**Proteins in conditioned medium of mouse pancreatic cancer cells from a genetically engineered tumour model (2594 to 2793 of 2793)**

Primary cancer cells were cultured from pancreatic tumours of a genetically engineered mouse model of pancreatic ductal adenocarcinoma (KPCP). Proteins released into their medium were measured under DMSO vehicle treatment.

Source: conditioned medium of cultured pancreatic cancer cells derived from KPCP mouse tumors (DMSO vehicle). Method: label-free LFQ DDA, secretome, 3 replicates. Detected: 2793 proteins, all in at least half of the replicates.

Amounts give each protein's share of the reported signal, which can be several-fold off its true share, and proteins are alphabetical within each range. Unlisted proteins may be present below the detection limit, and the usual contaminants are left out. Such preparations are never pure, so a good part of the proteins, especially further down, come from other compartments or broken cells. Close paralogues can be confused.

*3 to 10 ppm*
5730455P16Rik Protein Njmu-R1 [Q9CYI0]
Acyp2 Acylphosphatase-2 [P56375]
Adrm1 Proteasomal ubiquitin receptor ADRM1 [Q9JKV1] [known location: cytoplasm and nucleus]
Afm Afamin [O89020] [known location: secreted]
Aif1l Allograft inflammatory factor 1-like [Q9EQX4] [known location: cytoplasm and cytoskeleton]
Akr7a2 Aflatoxin B1 aldehyde reductase member 2 [Q8CG76] [known location: mitochondrion and Golgi]
Anapc1 Anaphase-promoting complex subunit 1 [P53995]
Anapc2 Anaphase-promoting complex subunit 2 [Q8BZQ7]
Anapc5 Anaphase-promoting complex subunit 5 [Q8BTZ4] [known location: nucleus and cytoplasm]
Arhgap18 Rho GTPase-activating protein 18 [Q8K0Q5] [known location: cytoplasm]
Arhgdib Rho GDP-dissociation inhibitor 2 [Q61599] [known location: cytoplasm and cytosol]
Asap1 Arf-GAP with SH3 domain, ANK repeat and PH domain-containing protein 1 [Q9QWY8] [known location: cytoplasm and membrane]
Atg3 Ubiquitin-like-conjugating enzyme ATG3 [Q9CPX6] [known location: cytoplasm]
Atg4b Cysteine protease ATG4B [Q8BGE6] [known location: cytoplasm and cytosol]
Bmper BMP-binding endothelial regulator protein [Q8CJ69] [known location: secreted]
Bop1 Ribosome biogenesis protein BOP1 [P97452] [known location: nucleus and nucleolus]
Brd2 Bromodomain-containing protein 2 [Q7JJ13] [known location: nucleus and chromosome]
Brd4 Bromodomain-containing protein 4 [Q9ESU6] [known location: nucleus and chromosome]
Camk2g Calcium/calmodulin-dependent protein kinase type II subunit gamma [Q923T9] [known location: sarcoplasmic reticulum membrane]
Ccnh Cyclin-H [Q61458] [known location: nucleus]
Cdc123 Translation initiation factor eIF2 assembly protein [Q8CII2] [known location: cytoplasm]
Cdk7 Cyclin-dependent kinase 7 [Q03147] [known location: nucleus and cytoplasm]
Chka Choline kinase alpha [O54804] [known location: cytoplasm and cytosol]
Col3a1 Collagen alpha-1(III) chain [P08121] [known location: secreted and extracellular space]
Commd1 COMM domain-containing protein 1 [Q8K4M5] [known location: nucleus and cytoplasm]
Cox5a Cytochrome c oxidase subunit 5A, mitochondrial [P12787] [known location: mitochondrion]
Cthrc1 Collagen triple helix repeat-containing protein 1 [Q9D1D6] [known location: secreted and extracellular space]
Cyp20a1 Cytochrome P450 20A1 [Q8BKE6] [known location: membrane]
Dcaf1 DDB1- and CUL4-associated factor 1 [Q80TR8] [known location: cytoplasm and nucleus]
Dcp1a mRNA-decapping enzyme 1A [Q91YD3] [known location: cytoplasm and p-body]
Diablo Diablo IAP-binding mitochondrial protein [Q9JIQ3] [known location: mitochondrion and cytoplasm]
Dnase1l1 Deoxyribonuclease-1-like 1 [Q9D7J6] [known location: endoplasmic reticulum]
Dock11 Dedicator of cytokinesis protein 11 [A2AF47]
Ece1 Endothelin-converting enzyme 1 [Q4PZA2] [known location: cell membrane]
Eipr1 EARP and GARP complex-interacting protein 1 [Q8K0G5] [known location: Golgi]
Epn1 Epsin-1 [Q80VP1] [known location: cytoplasm and cell membrane]
Exoc8 Exocyst complex component 8 [Q6PGF7] [known location: cytoplasm and perinuclear region]
Faf1 FAS-associated factor 1 [P54731] [known location: nucleus]
Fgfr1 Fibroblast growth factor receptor 1 [P16092] [known location: cell membrane and nucleus]
Gabpa GA-binding protein alpha chain [Q00422] [known location: nucleus]
Gale UDP-glucose 4-epimerase [Q8R059]
Gar1 H/ACA ribonucleoprotein complex subunit 1 [Q9CY66] [known location: nucleus and nucleolus]
Gphn Gephyrin [Q8BUV3] [known location: postsynaptic cell membrane and cell membrane]
Gstt3 Glutathione S-transferase theta-3 [Q99L20] [known location: cytoplasm]
Hebp2 Heme-binding protein 2 [Q9WU63] [known location: cytoplasm and mitochondrion]
Hgh1 Protein HGH1 homolog [Q8C3I8]
Hikeshi Protein Hikeshi [Q9DD02] [known location: cytoplasm and cytosol]
Idh3a Isocitrate dehydrogenase [NAD] subunit alpha, mitochondrial [Q9D6R2] [known location: mitochondrion]
Il34 Interleukin-34 [Q8R1R4] [known location: secreted]
Impdh1 Inosine-5'-monophosphate dehydrogenase 1 [P50096] [known location: cytoplasm and nucleus]
Itgav Integrin alpha-V [P43406] [known location: cell membrane and cell junction]
Itm2c Integral membrane protein 2C [Q91VK4] [known location: lysosome and cell membrane]
Itsn1 Intersectin-1 [Q9Z0R4] [known location: endomembrane system and synapse]
Kiaa0319l Dyslexia-associated protein KIAA0319-like protein [Q8K135] [known location: cytoplasmic granule membrane and Golgi]
Kif14 Kinesin-like protein KIF14 [L0N7N1] [known location: nucleus and cytoplasm]
Kif2a Kinesin-like protein KIF2A [P28740] [known location: cytoplasm and cytoskeleton]
Lancl2 LanC-like protein 2 [Q9JJK2] [known location: nucleus and cytoplasm]
Lif Leukemia inhibitory factor [P09056] [known location: secreted]
Ltn1 E3 ubiquitin-protein ligase listerin [Q6A009] [known location: cytoplasm and cytosol]
Lyplal1 Lysophospholipase-like protein 1 [Q3UFF7] [known location: cytoplasm and cytosol]
Map2k4 Dual specificity mitogen-activated protein kinase kinase 4 [P47809] [known location: cytoplasm and nucleus]
Mcrip1 Mapk-regulated corepressor-interacting protein 1 [Q3UGS4] [known location: nucleus and cytoplasm]
Med23 Mediator of RNA polymerase II transcription subunit 23 [Q80YQ2] [known location: nucleus]
Mrpl1 Large ribosomal subunit protein uL1m [Q99N96] [known location: mitochondrion]
Mvb12a Multivesicular body subunit 12A [Q78HU3] [known location: cytoplasm and cytoskeleton]
Naaa N-acylethanolamine-hydrolyzing acid amidase [Q9D7V9] [known location: lysosome and membrane]
Nat10 RNA cytidine acetyltransferase [Q8K224] [known location: nucleus and nucleolus]
Nat2 Arylamine N-acetyltransferase 2 [P50295] [known location: cytoplasm]
Ncoa5 Nuclear receptor coactivator 5 [Q91W39] [known location: nucleus]
Ncstn Nicastrin [P57716] [known location: membrane and cytoplasmic vesicle membrane]
Nfyc Nuclear transcription factor Y subunit gamma [P70353] [known location: nucleus]
Nifk MKI67 FHA domain-interacting nucleolar phosphoprotein [Q91VE6] [known location: nucleus and nucleolus]
Nipsnap3b Protein NipSnap homolog 3B [Q9CQE1] [known location: cytoplasm and cytosol]
Ntn4 Netrin-4 [Q9JI33] [known location: secreted and extracellular space]
Nufip2 FMR1-interacting protein NUFIP2 [Q5F2E7] [known location: nucleus and cytoplasm]
Nup107 Nuclear pore complex protein Nup107 [Q8BH74] [known location: nucleus and nuclear pore complex]
Nup98 Nuclear pore complex protein Nup98-Nup96 [Q6PFD9] [known location: nucleus and nuclear pore complex]
Pdcd2 Programmed cell death protein 2 [P46718] [known location: nucleus]
Pitpnm1 Membrane-associated phosphatidylinositol transfer protein 1 [O35954] [known location: cytoplasm and Golgi]
Plcg2 1-phosphatidylinositol 4,5-bisphosphate phosphodiesterase gamma-2 [Q8CIH5] [known location: membrane raft]
Polr1c DNA-directed RNA polymerases I and III subunit RPAC1 [P52432] [known location: nucleus and cytoplasm]
Ppil3 Peptidyl-prolyl cis-trans isomerase-like 3 [Q9D6L8]
Prcp Lysosomal Pro-X carboxypeptidase [Q7TMR0] [known location: lysosome]
Psmg3 Proteasome assembly chaperone 3 [Q9CZH3]
Ptpn1 Tyrosine-protein phosphatase non-receptor type 1 [P35821] [known location: endoplasmic reticulum]
Rab3ip Rab-3A-interacting protein [Q68EF0] [known location: cytoplasm and nucleus]
Rad23a UV excision repair protein RAD23 homolog A [P54726] [known location: nucleus]
Ralgps2 Ras-specific guanine nucleotide-releasing factor RalGPS2 [Q9ERD6] [known location: cytoplasm and cell membrane]
Raver1 Ribonucleoprotein PTB-binding 1 [Q9CW46] [known location: nucleus and cytoplasm]
Rcor1 REST corepressor 1 [Q8CFE3] [known location: nucleus]
Rela Transcription factor p65 [Q04207] [known location: nucleus and cytoplasm]
Rfc1 Replication factor C subunit 1 [P35601] [known location: nucleus]
Rif1 Telomere-associated protein RIF1 [Q6PR54] [known location: nucleus and chromosome]
Rnf2 E3 ubiquitin-protein ligase RING2 [Q9CQJ4] [known location: nucleus and cytoplasm]
Rprd1a Regulation of nuclear pre-mRNA domain-containing protein 1A [Q8VDS4] [known location: nucleus]
Rps26 Small ribosomal subunit protein eS26 [P62855] [known location: cytoplasm and cytosol]
Rraga/Rragb Ras-related GTP-binding protein A [Q80X95] [known location: cytoplasm and nucleus]
Sfrp1 Secreted frizzled-related protein 1 [Q8C4U3] [known location: secreted]
Sh3glb2 Endophilin-B2 [Q8R3V5] [known location: cytoplasm]
Slc44a2 Choline transporter-like protein 2 [Q8BY89] [known location: cell membrane and mitochondrion]
Spart Spartin [Q8R1X6] [known location: cytoplasm and midbody]
Spring1 SREBP regulating gene protein [Q8BTG6] [known location: Golgi]
Ssc5d Soluble scavenger receptor cysteine-rich domain-containing protein SSC5D [Q8BV57] [known location: secreted and cytoplasm]
Stk3 Serine/threonine-protein kinase 3 [Q9JI10] [known location: cytoplasm and nucleus]
Suox Sulfite oxidase, mitochondrial [Q8R086] [known location: mitochondrion]
Taok1/Taok3 Serine/threonine-protein kinase TAO1 [Q5F2E8] [known location: cytoplasm]
Tbcc Tubulin-specific chaperone C [Q8VCN9] [known location: cytoplasm]
Tbl3 Transducin beta-like protein 3 [Q8C4J7] [known location: nucleus and nucleolus]
Tfip11 Tuftelin-interacting protein 11 [Q9ERA6] [known location: cytoplasm and nucleus]
Timm9 Mitochondrial import inner membrane translocase subunit Tim9 [Q9WV98] [known location: mitochondrion]
Tlr3 Toll-like receptor 3 [Q99MB1] [known location: endoplasmic reticulum and endosome membrane]
Tnfaip8 Tumor necrosis factor alpha-induced protein 8 [Q921Z5] [known location: cytoplasm]
Tnfrsf11b Tumor necrosis factor receptor superfamily member 11B [O08712] [known location: secreted]
Tpst1 Protein-tyrosine sulfotransferase 1 [O70281] [known location: Golgi]
Trim33 E3 ubiquitin-protein ligase TRIM33 [Q99PP7] [known location: nucleus]
Ttc1 Tetratricopeptide repeat protein 1 [Q91Z38]
Tubg2/Tubg1 Tubulin gamma-2 chain [Q8VCK3] [known location: cytoplasm and cytoskeleton]
Tyms Thymidylate synthase [P07607] [known location: nucleus and cytoplasm]
Tyro3 Tyrosine-protein kinase receptor TYRO3 [P55144] [known location: cell membrane]
Virma Protein virilizer homolog [A2AIV2] [known location: nucleus and nucleoplasm]
Vps25 Vacuolar protein-sorting-associated protein 25 [Q9CQ80] [known location: cytoplasm and endosome membrane]
Vps51 Vacuolar protein sorting-associated protein 51 homolog [Q3UVL4] [known location: Golgi and recycling endosome]
Wapl Wings apart-like protein homolog [Q65Z40] [known location: nucleus and chromosome]
Washc3 WASH complex subunit 3 [Q9CR27] [known location: early endosome]
Wdr48 WD repeat-containing protein 48 [Q8BH57] [known location: nucleus and cytoplasm]
Wdr75 WD repeat-containing protein 75 [Q3U821] [known location: nucleus and nucleolus]
Xpnpep3 Xaa-Pro aminopeptidase 3 [B7ZMP1] [known location: mitochondrion and cytoplasm]
Zc3h11a Zinc finger CCCH domain-containing protein 11A [Q6NZF1] [known location: nucleus]
Zc3hav1 Zinc finger CCCH-type antiviral protein 1 [Q3UPF5] [known location: cytoplasm and nucleus]

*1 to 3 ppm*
Acvr1b Activin receptor type-1B [Q61271] [known location: cell membrane]
Agap1 Arf-GAP with GTPase, ANK repeat and PH domain-containing protein 1 [Q8BXK8] [known location: cytoplasm]
Appl1 DCC-interacting protein 13-alpha [Q8K3H0] [known location: early endosome membrane and nucleus]
Arhgap12 Rho GTPase-activating protein 12 [Q8C0D4]
Armc8 Armadillo repeat-containing protein 8 [Q9DBR3] [known location: nucleus and cytoplasm]
Armh3 Armadillo-like helical domain-containing protein 3 [Q6PD19] [known location: Golgi and cytoplasm]
Bag4 BAG family molecular chaperone regulator 4 [Q8CI61] [known location: cytoplasm]
Cab39l Calcium-binding protein 39-like [Q9DB16]
Cnot11 CCR4-NOT transcription complex subunit 11 [Q9CWN7] [known location: cytoplasm and nucleus]
Cog2 Conserved oligomeric Golgi complex subunit 2 [Q921L5] [known location: Golgi]
Cog7 Conserved oligomeric Golgi complex subunit 7 [Q3UM29] [known location: Golgi]
Crlf1 Cytokine receptor-like factor 1 [Q9JM58] [known location: secreted]
Csnk1d Casein kinase I isoform delta [Q9DC28] [known location: cytoplasm and nucleus]
Ctnnbl1 Beta-catenin-like protein 1 [Q9CWL8] [known location: nucleus]
Decr1 2,4-dienoyl-CoA reductase [(3E)-enoyl-CoA-producing], mitochondrial [Q9CQ62] [known location: mitochondrion]
Dhx58 ATP-dependent RNA helicase DHX58 [Q99J87] [known location: cytoplasm]
Diaph2 Protein diaphanous homolog 2 [O70566]
Dnttip2 Deoxynucleotidyltransferase terminal-interacting protein 2 [Q8R2M2] [known location: nucleus and nucleolus]
Drg2 Developmentally-regulated GTP-binding protein 2 [Q9QXB9] [known location: nucleus and cytoplasm]
Dsp Desmoplakin [E9Q557] [known location: cell junction and desmosome]
Eed Polycomb protein EED [Q921E6] [known location: nucleus and chromosome]
Ehbp1l1 EH domain-binding protein 1-like protein 1 [Q99MS7] [known location: endosome and recycling endosome]
Exoc2 Exocyst complex component 2 [Q9D4H1] [known location: midbody and midbody ring]
Exoc4 Exocyst complex component 4 [O35382] [known location: midbody and midbody ring]
Fbxo7 F-box only protein 7 [Q3U7U3] [known location: cytoplasm and nucleus]
Fcho2 F-BAR domain only protein 2 [Q3UQN2] [known location: membrane and clathrin-coated pit]
Fuom Fucose mutarotase [Q8R2K1]
Gle1 mRNA export factor GLE1 [Q8R322] [known location: nucleus and cytoplasm]
Glyr1 Cytokine-like nuclear factor N-PAC [Q922P9] [known location: nucleus and chromosome]
Gmppa Mannose-1-phosphate guanylyltransferase regulatory subunit alpha [Q922H4] [known location: cytoplasm]
Htt Huntingtin [P42859] [known location: cytoplasm and nucleus]
Lman2l VIP36-like protein [P59481] [known location: endoplasmic reticulum and Golgi]
Mdc1 Mediator of DNA damage checkpoint protein 1 [Q5PSV9] [known location: nucleus and chromosome]
Mocos Molybdenum cofactor sulfurase [Q14CH1]
Mon2 Protein MON2 homolog [Q80TL7] [known location: early endosome membrane]
Myd88 Myeloid differentiation primary response protein MyD88 [P22366] [known location: cytoplasm and nucleus]
Ncaph Condensin complex subunit 2 [Q8C156] [known location: nucleus and cytoplasm]
Nmt2 Glycylpeptide N-tetradecanoyltransferase 2 [O70311] [known location: cytoplasm and membrane]
Nrk Nik-related protein kinase [Q9R0G8]
Nt5e 5'-nucleotidase [Q61503] [known location: cell membrane]
Nup160 Nuclear pore complex protein Nup160 [Q9Z0W3] [known location: nucleus and nuclear pore complex]
Pfn2 Profilin-2 [Q9JJV2] [known location: cytoplasm and cytoskeleton]
Pgpep1 Pyroglutamyl-peptidase 1 [Q9ESW8] [known location: cytoplasm]
Phf3 PHD finger protein 3 [B2RQG2]
Plxna1 Plexin-A1 [P70206] [known location: cell membrane]
Polr2l DNA-directed RNA polymerases I, II, and III subunit RPABC5 [P62876] [known location: nucleus and nucleolus]
Polr3a DNA-directed RNA polymerase [Q7TSI4]
Prc1 Protein regulator of cytokinesis 1 [Q99K43] [known location: nucleus and cytoplasm]
Ptprm Receptor-type tyrosine-protein phosphatase mu [P28828] [known location: cell membrane]
Ptprn Receptor-type tyrosine-protein phosphatase-like N [Q60673] [known location: membrane and cytoplasmic vesicle]
Rgmb Repulsive guidance molecule B [Q7TQ33] [known location: cell membrane and membrane raft]
Ric8a Chaperone Ric-8A [Q3TIR3] [known location: cytoplasm and cell cortex]
Rrp1 Ribosomal RNA processing protein 1 homolog A [P56183] [known location: nucleus and nucleolus]
Rrs1 Ribosome biogenesis regulatory protein homolog [Q9CYH6] [known location: nucleus and nucleolus]
Sh3bp1 SH3 domain-binding protein 1 [P55194] [known location: cell projection and cell junction]
Smg1 Serine/threonine-protein kinase SMG1 [Q8BKX6] [known location: nucleus and cytoplasm]
Smpd1 Sphingomyelin phosphodiesterase [Q04519] [known location: lysosome and lipid droplet]
Snap23 Synaptosomal-associated protein 23 [O09044] [known location: cell membrane and synapse]
Tab1 TGF-beta-activated kinase 1 and MAP3K7-binding protein 1 [Q8CF89] [known location: cytoplasm and cytosol]
Tacc2 Transforming acidic coiled-coil-containing protein 2 [Q9JJG0] [known location: cytoplasm and nucleus]
Tp53rkb EKC/KEOPS complex subunit Tp53rkb [Q99PW4] [known location: nucleus]
Ube2s Ubiquitin-conjugating enzyme E2 S [Q921J4]
Ubr3 E3 ubiquitin-protein ligase UBR3 [Q5U430] [known location: membrane]
Upf2 Regulator of nonsense transcripts 2 [A2AT37] [known location: cytoplasm and perinuclear region]
Usp18 Ubl carboxyl-terminal hydrolase 18 [Q9WTV6]
Vps16 Vacuolar protein sorting-associated protein 16 homolog [Q920Q4] [known location: late endosome membrane and lysosome]
Vps28 Vacuolar protein sorting-associated protein 28 homolog [Q9D1C8] [known location: cell membrane and late endosome membrane]
Vps50 Syndetin [Q8CI71] [known location: recycling endosome and membrane]
Wdr33 pre-mRNA 3' end processing protein WDR33 [Q8K4P0] [known location: nucleus]

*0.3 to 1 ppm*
Fanci Fanconi anemia group I protein homolog [Q8K368] [known location: nucleus and cytoplasm]
Kntc1 Kinetochore-associated protein 1 [Q8C3Y4] [known location: cytoplasm and nucleus]